# PE O-18:2_18:1

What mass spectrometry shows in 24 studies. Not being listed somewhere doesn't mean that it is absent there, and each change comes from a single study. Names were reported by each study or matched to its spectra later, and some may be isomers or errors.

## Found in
MIA PaCa-2 cells (Homo sapiens); 3 studies
PANC-1 cells (Homo sapiens); 2 studies
skeletal muscle (Danio rerio); 1 study
K562 cells (Homo sapiens); 1 study
tongue (Homo sapiens); 1 study
blood plasma (Homo sapiens); 1 study
A375 cells (Homo sapiens); 1 study
A549 cells (Homo sapiens); 1 study
A549 cells (Homo sapiens with Rickettsia parkeri); 1 study
feces (Homo sapiens); 1 study
HCT116 spheroids (Homo sapiens); 1 study
HT-29 spheroids (Homo sapiens); 1 study
subcutaneous adipocytes (Homo sapiens); 1 study
blood (Homo sapiens); 1 study
RCC4 cells (Homo sapiens); 1 study
dorsolateral prefrontal cortex (Homo sapiens); 1 study
brain (Mesocricetus auratus); 1 study
C2C12 cells (Mus musculus); 1 study
adrenal gland (Mus musculus); 1 study
brain (Mus musculus); 1 study
brown adipose tissue (Mus musculus); 1 study
ear skin (Mus musculus); 1 study
eye (Mus musculus); 1 study
feces (Mus musculus); 1 study
skeletal muscle (Mus musculus); 1 study
testis (Mus musculus); 1 study
white adipose tissue (Mus musculus); 1 study
retina (Mus musculus); 1 study
lung (Mus musculus); 1 study
lung (Mus musculus with Mycobacterium tuberculosis); 1 study
liver (Mus musculus); 1 study
blood serum (Rattus norvegicus); 1 study
hippocampus (Rattus norvegicus); 1 study
gastrocnemius muscle (Rattus norvegicus); 1 study
kidney (Rattus norvegicus); 1 study
lung (Rattus norvegicus); 1 study
brown adipose tissue (Rattus norvegicus); 1 study
white adipose tissue (Rattus norvegicus); 1 study
optic chiasm (Xenopus laevis); 1 study
optic tectum (Xenopus laevis); 1 study

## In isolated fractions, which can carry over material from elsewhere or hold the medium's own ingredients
skeletal muscle, mitochondria (Mus musculus); 1 study

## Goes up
ranolazine vs no ranolazine, in vemurafenib-resistant cells, in human A375 melanoma cells: 3× (n=4)
gemcitabine-resistant vs control, in human Panc1 pancreatic ductal adenocarcinoma cells: 2.1× (n=3)

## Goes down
vemurafenib-resistant vs parental, in human A375 melanoma cells: 2.1× (n=4)